== LOC100803176 Dihydrolipoyl dehydrogenase in Glycine max ==

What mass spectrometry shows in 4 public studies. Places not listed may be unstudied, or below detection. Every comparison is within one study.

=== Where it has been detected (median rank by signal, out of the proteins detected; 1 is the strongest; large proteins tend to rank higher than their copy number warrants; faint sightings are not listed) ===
alternative protein food: #920 of 4300 (1 study)
leaf: #970 of 4500 (2 studies, 610 to 1300)
seed: #2500 of 3500 (1 study)